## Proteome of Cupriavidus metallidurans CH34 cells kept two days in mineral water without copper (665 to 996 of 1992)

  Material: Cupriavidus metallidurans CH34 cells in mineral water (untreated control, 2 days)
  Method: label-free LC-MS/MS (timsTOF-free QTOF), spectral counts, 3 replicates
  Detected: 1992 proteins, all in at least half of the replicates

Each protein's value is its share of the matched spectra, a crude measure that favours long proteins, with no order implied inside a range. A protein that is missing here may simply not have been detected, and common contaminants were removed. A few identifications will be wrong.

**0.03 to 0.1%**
ackA2 (Acetate kinase); acnB (Aconitate hydratase B); ahpD (Alkyl hydroperoxide reductase AhpD); apt (Adenine phosphoribosyltransferase); aptA (Beta-alanine-pyruvate aminotransferase); bioD (ATP-dependent dethiobiotin synthetase BioD); chnA (Cyclohexanol dehydrogenase (Protein belongs to CMGI-2)); cysB (DNA-binding protein transcriptional dual regulator, O-acetyl-L-serine-binding protein); dapB (4-hydroxy-tetrahydrodipicolinate reductase); dapC (Probable succinyldiaminopimelate aminotransferase protein); dapE (Succinyl-diaminopimelate desuccinylase); dppE (Oligopeptide/dipeptide ABC transporter, ATP-binding); dxs (1-deoxy-D-xylulose-5-phosphate synthase); edd (Phosphogluconate dehydratase); efp (Elongation factor P); engB (Probable GTP-binding protein EngB); folC (Dihydrofolate synthase/folylpolyglutamate synthase); fur (Ferric uptake regulation protein); gabD (Succinate-semialdehyde dehydrogenase); glnG (DNA-binding transcriptional regulator NtrC); glyQ (Glycine--tRNA ligase alpha subunit); gyaR (Glyoxylate reductase); hemH (Ferrochelatase); hoxZ (HoxZ Probable membrane-bound Ni/Fe-hydrogenase-linked b-type cytochrome (Belongs to CMGI-2)); hypF2 (Carbamoyltransferase HypF); icmF (Fused isobutyryl-CoA mutase); ilvD (Dihydroxy-acid dehydratase).
ispA (Geranyltranstransferase); kdgK (2-Keto-3-deoxygluconate kinase); kdsD2 (D-arabinose 5-phosphate isomerase); lolA (Outer-membrane lipoprotein carrier protein); lptA (Lipopolysaccharide export system protein LptA); map (Methionine aminopeptidase); mhpD2 (2-Oxopent-4-enoate hydratase); mraZ (Transcriptional regulator MraZ); murD (UDP-N-acetylmuramoylalanine--D-glutamate ligase); murE (UDP-N-acetylmuramoyl-L-alanyl-D-glutamate--2,6-diaminopimelate ligase); nirF (Cytochrome d1, heme region); nirN (Nitrite reductase (NO-forming)); nppD (2-nitropropane dioxygenase); nrdA (Ribonucleoside-diphosphate reductase); nuoE (NADH dehydrogenase chain E); nuoJ (NADH-quinone oxidoreductase subunit J); ompW1 (Porin, OmpW family); paaY (Carbonic anhydrase/acetyltransferase, isoleucine patch superfamily); pcp1 (Pyrrolidone-carboxylate peptidase); pdhA (Pyruvate dehydrogenase E1 component subunit alpha); pdxJ (Pyridoxine 5'-phosphate synthase); pgl (6-phosphogluconolactonase); phaB3 (Acetoacetyl-CoA reductase); phcA (Transcriptional regulator, LysR-family); phoB (Phosphate regulon transcriptional regulatory protein PhoB); phoD (Phosphodiesterase/alkaline phosphatase D); ppx (Exopolyphosphatase).
pyrD (Dihydroorotate dehydrogenase (quinone)); rfbC (dTDP-4-dehydrorhamnose 3,5-epimerase); rluD (23S rRNA pseudouridine synthase); Rmet_0069 (Putative lipoprotein); Rmet_0177 (Putative NAD-dependent epimerase/dehydratase); Rmet_0211 (Diadenosine tetraphosphate (Ap4A) hydrolase and other HIT family hydrolases); Rmet_0274 (Putative transferase/phosphorylase); Rmet_0389 (Enoyl-CoA hydratase/carnithine racemase); Rmet_0492 (zf-CHCC domain-containing protein); Rmet_0607 (Hydroxymethylglutaryl-CoA lyase); Rmet_0804 (Putative membrane protease subunit, stomatin/prohibitin-like transmembrane protein); Rmet_0808 (Tautomerase); Rmet_0901 (Transcriptional regulator, TetR/AcrR-family); Rmet_0979 (Zinc-carboxypeptidase); Rmet_1035 (Short-chain alcohol dehydrogenases SDR); Rmet_1064 (Putative metal-dependent phosphoesterase (PHP family)); Rmet_1195 (Histidine kinase); Rmet_1427 (Cell division protein ZipA); Rmet_1589 (Ergothioneine biosynthesis protein EgtB); Rmet_1595 (DUF4136 domain-containing protein); Rmet_1706 (Surface antigen domain-containing protein); Rmet_1849 (Putative oxidoreductase/alcolhol dehydrogenase); Rmet_1873 (Putative amidase); Rmet_1958 (OsmC-like protein); Rmet_2016 (Uncharacterized protein); Rmet_2034 (Pseudouridine synthase); Rmet_2094 (NAD-dependent epimerase/dehydratase).
Rmet_2107 (HTH cro/C1-type domain-containing protein); Rmet_2121 (ABC-type transporter, ATPase component: NitT family); Rmet_2204 (Glycerophosphoryl diester phosphodiesterase family protein); Rmet_2462 (SPOR domain-containing protein); Rmet_2625 (Cytokinin riboside 5'-monophosphate phosphoribohydrolase); Rmet_2626 (DUF2782 domain-containing protein); Rmet_2728 (Glycosyl transferase, group 1); Rmet_3075 (DUF2147 domain-containing protein); Rmet_3102 (CNP1 domain-containing protein); Rmet_3122 (Glutathione-dependent peroxiredoxin); Rmet_3210 (Dihydrodipicolinate reductase); Rmet_3379 (Transcriptional regulator, AsnC/Lrp-family); Rmet_3627 (Putative deoxygenase); Rmet_3676 (UDP-glucose 4-epimerase); Rmet_3815 (L,D-TPase catalytic domain-containing protein); Rmet_3976 (ABC-type branched-chain amino acid transport systems, livK-like periplasmic component); Rmet_4096 (NAD(P)H dehydrogenase (quinone)); Rmet_4132 (Dihydrolipoamide acetyltransferase component of pyruvate dehydrogenase complex); Rmet_4370 (Zinc-type alcohol dehydrogenase-like protein); Rmet_4584 (Amino acid ABC transporter permease); Rmet_4643 (Lipoprotein); Rmet_4689 (Uncharacterized protein); Rmet_4772 (D-aminoacylase (N-acyl-D-amino-acid deacylase)); Rmet_4898 (Putative patatin-like phospholipase); Rmet_4943 (Putative iron-containing alcohol dehydrogenase); Rmet_5335 (Putative metallo-beta-lactamase putative exported protein); Rmet_5354 (DUF3300 domain-containing protein).
Rmet_5583 (Lipoprotein); Rmet_5655 (Lipoprotein); Rmet_5753 (Four-helix bundle copper-binding protein); Rmet_5786 (Beta-lactamase family protein); rplU (Large ribosomal subunit protein bL21); rplV (Large ribosomal subunit protein uL22); rpmB (Large ribosomal subunit protein bL28); rpmG (Large ribosomal subunit protein bL33); rpsI (Small ribosomal subunit protein uS9); rpsJ (Small ribosomal subunit protein uS10); rpsM (Small ribosomal subunit protein uS13); rpsN (Small ribosomal subunit protein uS14); rpsO (Small ribosomal subunit protein uS15); rpsR (Small ribosomal subunit protein bS18); rseB (Anti-sigma factor, negative regulator of sigma24 activity); secF (Protein-export membrane protein SecF); smc (Chromosome partition protein Smc); sodC (Superoxide dismutase); soxB (Sulfur/thiosulfate oxidation protein SoxB); soxX (Sulfur oxidation protein (SoxX)); soxZ (Sulfur oxidation protein (SoxZ)); sun (tRNA and rRNA cytosine-C5-methylase (Sun protein)); tatA (Sec-independent protein translocase protein TatA); ttuC (D-malate dehydrogenase [decarboxylating]); ubiB (Probable protein kinase UbiB); uspA6 (Universal stress protein, UspA family); yajC (Sec translocon accessory complex subunit YajC).
zapD (Cell division protein ZapD); zneS (histidine kinase).

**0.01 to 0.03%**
accA (Acetyl-coenzyme A carboxylase carboxyl transferase subunit alpha); arnB (PLP-dependent aminotransferase, UDP-4-amino-4-deoxy-L-arabinose--oxoglutarate aminotransferase); aroA (3-phosphoshikimate 1-carboxyvinyltransferase); aroQ (3-dehydroquinate dehydratase); arp3 (Ankyrin repeat protein (ANK)); aslA (Arylsulfatase-like enzyme); atpB (ATP synthase subunit a); atpF (ATP synthase subunit b); bcsC (Cellulose synthase subunit C); bvgA (Two component transcriptional regulator, LuxR family (Receiver domain) (BvgA-like)); cbbE2 (Ribulose-phosphate 3-epimerase); cobW (Cobalamin (Vitamin B12) synthesis); copB1 (CopB outer membrane protein involved in Cu(II)/Cu(I) resistance); copC1 (CopC Copper resistance protein, ''E set domains'' superfamily CopC Cu(II) binding protein); coxS (Putative carbon monoxide dehydrogenase, 2Fe-2S iron-sulfur small subunit).
cphA1 (Cyanophycin synthase); cphA2 (Cyanophycin synthase); darP (Dual-action ribosomal maturation protein DarP); der (GTPase Der); dnaJ (Chaperone protein DnaJ); fabH (3-oxoacyl-[acyl-carrier-protein] synthase 3); fbp2 (Fructose-1,6-bisphosphatase class 1 2); fmt (Methionyl-tRNA formyltransferase); folE (GTP cyclohydrolase I); gcvT (Aminomethyltransferase); gdhA (Glutamate dehydrogenase); glcF (Glycolate oxidase iron-sulfur subunit); gloA (Aldoketomutase); glpD (sn-glycerol-3-phosphate dehydrogenase, aerobic, FAD/NAD(P)-binding protein); gntK (Gluconokinase).
grpE (Protein GrpE); gspG (Type II secretion system core protein G); hisF (Imidazole glycerol phosphate synthase subunit HisF); hisG (ATP phosphoribosyltransferase); hisI (Phosphoribosyl-AMP cyclohydrolase); hmvB (Heavy metal cation tricomponent efflux, membrane fusion protein HmvB (CzcB-like)); hrcA (Heat-inducible transcription repressor HrcA); hslO (Heat shock protein (Hsp33-like)); hutG1 (N-Formylglutamate amidohydrolase); katA (Catalase); kup (Probable potassium transport system protein Kup); livF2 (Leucine/isoleucine/valine transporter subunit, ATP-binding component of ABC superfamily); livG2 (Leucine/isoleucine/valine transporter subunit, ATP-binding component of ABC superfamily); livM1 (Leucine/isoleucine/valine transporter subunit, membrane component of ABC superfamily); lldP (L-lactate permease).
lolD (Lipoprotein-releasing system ATP-binding protein LolD); lpxD (UDP-3-O-acylglucosamine N-acyltransferase); lysA2 (Diaminopimelate decarboxylase); matB (Acyl-CoA synthetase (AMP-forming)/AMP-acid ligase II); mdoG (Glucans biosynthesis protein G); mfd (Transcription-repair-coupling factor); minC (Probable septum site-determining protein MinC); mltB (Membrane-bound lytic murein transglycosylase B); mpl (UDP-N-acetylmuramate--L-alanyl-gamma-D-glutamyl-meso-2,6-diaminoheptandioate ligase); msbA (ATP-dependent lipid A-core flippase); mscS (Small-conductance mechanosensitive channel); murF (UDP-N-acetylmuramoyl-tripeptide--D-alanyl-D-alanine ligase); nadB (L-aspartate oxidase); nimB (Heavy metal cation tricomponent efflux membrane fusion protein NimB (CzcB-like)); nit (Nitrilase).
omlA (Outer membrane protein assembly factor BamE); orn (Oligoribonuclease); paaK (Phenylacetate--CoA ligase); parC (DNA topoisomerase 4 subunit A); pgk1 (Phosphoglycerate kinase); phcS (Histidine kinase); phoL (Putative enzyme with nucleoside triphosphate hydrolase domain); pilA (Type IV pilus structural subunit PilA); pilM (Type IV pilus assembly protein PilM); ppnP (Pyrimidine/purine nucleoside phosphorylase); prfB (Peptide chain release factor 2); prmA (Ribosomal protein L11 methyltransferase); proA (Gamma-glutamyl phosphate reductase); pspE2 (Rhodanese-related sulfurtransferase); pstA (Phosphate transport system permease protein PstA).
ptsN (PTS IIA-like nitrogen-regulatory protein); purE (N5-carboxyaminoimidazole ribonucleotide mutase); puuC (Gamma-Glu-gamma-aminobutyraldehyde dehydrogenase, NAD(P)H-dependent); queF (NADPH-dependent 7-cyano-7-deazaguanine reductase); rbbA (Fused ribosome-associated ATPase: ATP-binding protein ATP-binding protein membrane protein); ribC (Riboflavin synthase alpha chain); ribD (Riboflavin biosynthesis protein RibD); rlpB (LPS-assembly lipoprotein LptE); Rmet_0018 (Glutathione peroxidase); Rmet_0070 (ABC-type transporter, periplasmic component); Rmet_0090 (Response regulator, NarL-family); Rmet_0138 (Transcriptional regulator, LysR-family); Rmet_0151 (Predicted esterase of the alpha-beta hydrolase superfamily); Rmet_0214 (Long-chain-fatty-acid--CoA ligase (Long-chain acyl-CoA synthetase)); Rmet_0298 (Phosphate starvation-inducible protein PsiF).
Rmet_0369 (ABC-type transporter, ATPase and permease components); Rmet_0385 (Acyl-CoA dehydrogenase); Rmet_0386 (3-hydroxyacyl-CoA dehydrogenase); Rmet_0408 (OsmC family protein); Rmet_0545 (Alcohol dehydrogenase, zinc-containing); Rmet_0687 (Probable lipoprotein transmembrane putative exported protein); Rmet_0705 (ABC transporter-related protein); Rmet_0864 (DUF2252 domain-containing protein); Rmet_0980 (Lipoprotein transmembrane); Rmet_0985 (N-acetyltransferase (GCN5-related)); Rmet_0997 (Lipoprotein); Rmet_1050 (Peptidase); Rmet_1061 (Acyl-CoA synthetase); Rmet_1065 (Putative translation factor (SUA5)); Rmet_1470 (7-cyano-7-deazaguanine synthase).
Rmet_1479 (DUF4917 domain-containing protein); Rmet_1640 (ABC-type transporter, periplasmic component possible urea/short-chain amide ABC transporter up with Au); Rmet_1700 (RNA-binding protein); Rmet_1825 (Putative metallodependent hydrolase, TatD family); Rmet_1971 (Uncharacterized protein); Rmet_1974 (DUF47 domain-containing protein); Rmet_2047 (AFG1-like ATPase); Rmet_2063 (Rhodanese-related sulfurtransferase); Rmet_2095 (Phosphoribosyltransferase (PRTase)); Rmet_2149 (Metallo-beta-lactamase family protein); Rmet_2164 (KAP P-loop containing nucleoside triphosphate hydrolase); Rmet_2205 (Soluble lytic murein transglycosylase or related regulatory protein); Rmet_2248 (Uncharacterized protein); Rmet_2373 (Uncharacterized protein); Rmet_2452 (Ferredoxin--NADP reductase 2).
Rmet_2632 (Uncharacterized protein); Rmet_2636 (Thioredoxin domain-containing protein); Rmet_2640 (Putative outer membrane biogenesis protein (YhjG-like)); Rmet_2691 (AB hydrolase-1 domain-containing protein); Rmet_2770 (Putative lipoprotein); Rmet_2820 (ABC-type transporter, periplasmic component: HAAT family); Rmet_2968 (2-hydroxychromene-2-carboxylate isomerase); Rmet_2982 (VOC domain-containing protein); Rmet_2985 (Putative barstar (Ribonuclease inhibitor)); Rmet_3056 (Exoribonuclease II (RNB)-family protein); Rmet_3067 (Znf/thioredoxin_put domain-containing protein); Rmet_3191 (Ubiquinone biosynthesis hydroxylase, UbiH/UbiF/VisC/COQ6 family); Rmet_3238 (Diadenosine tetraphosphate (Ap4A) hydrolase or other HIT (Histidine triad) family hydrolase); Rmet_3284 (Cytochrome c4); Rmet_3374 (DUF1835 domain-containing protein).
Rmet_3424 (Cytochrome c551/c552 h16_A3570); Rmet_3528 (Aldo/keto reductase); Rmet_3560 (Histidine kinase); Rmet_3642 (YggT family protein); Rmet_3647 (Dodecin domain-containing protein); Rmet_3905 (UPF0229 protein Rmet_3905); Rmet_4076 (Putative short-chain dehydrogenase/reductase SDR); Rmet_4140 (Putative methyltransferase); Rmet_4194 (Amino acid processing enzyme (Aldolase or racemase)); Rmet_4546 (Transcriptional regulator HxlR family); Rmet_4572 (Putative GTP cyclohydrolase II); Rmet_4688 (Uncharacterized protein); Rmet_4782 (Putative aldo/keto reductase, oxydireductase); Rmet_4813 (Putative short-chain dehydrogenase/reductase SDR); Rmet_4945 (PRC domain-containing protein).
Rmet_5012 (Cupin_2 domain-containing protein); Rmet_5043 (Phasin_2 domain-containing protein); Rmet_5065 (Activator of Hsp90 ATPase homologue 1/2-like C-terminal domain-containing protein); Rmet_5313 (Amidohydro_3 domain-containing protein); Rmet_5352 (Uncharacterized protein); Rmet_5405 (DUF2092 domain-containing protein); Rmet_5570 (DUF6630 domain-containing protein); Rmet_5572 (Dyp-type peroxidase); Rmet_5601 (Short-chain dehydrogenase/reductase SDR putative 3-oxoacyl-(Acyl-carrier-protein) reductase); Rmet_5695 (UPF0173 metal-dependent hydrolase Rmet_5695); Rmet_5779 (Uncharacterized protein); Rmet_5796 (D-isomer specific 2-hydroxyacid dehydrogenase, NAD-binding); Rmet_5908 (Acyl-CoA dehydrogenase-like protein); Rmet_6287 (Lipoprotein transmembrane); rph (Ribonuclease PH).
rplK (Large ribosomal subunit protein uL11); rplR (Large ribosomal subunit protein uL18); rplW (Large ribosomal subunit protein uL23); rpmF (Large ribosomal subunit protein bL32); rpsF (Small ribosomal subunit protein bS6); rpsP (30S ribosomal protein S16); rpsQ (Small ribosomal subunit protein uS17); rpsS (Small ribosomal subunit protein uS19); secY (Protein translocase subunit SecY); slyD (Peptidylprolyl isomerase); soxA (SoxAX cytochrome complex subunit A); soxY (Sulfur oxidation protein (SoxY)); sseA (Sulfurtransferase); suhB (Inositol-1-monophosphatase); surE (5'-nucleotidase SurE).
trpE (Anthranilate synthase component 1); ttk (Transcriptional regulator, TetR family); ttuD (Hydroxypyruvate reductase); ubiJ (Ubiquinone biosynthesis accessory factor UbiJ); ugpC (sn-glycerol-3-phosphate import ATP-binding protein UgpC); uspA10 (Universal stress protein); uspA12 (Universal stress protein); uspA14 (Universal stress protein UspA family UspA14); uvrA1 (UvrABC system protein A); xthA2 (Exodeoxyribonuclease III); ycbY (Conserved AdoMet-dependent methyltransferase with RNA interaction domain); yeaZ (O-Sialoglycoprotein endopeptidase); ymdC (Putative hydrolase); yraL (Ribosomal RNA small subunit methyltransferase I); yrbD (Toluene transporter subunit: membrane component of ABC superfamily).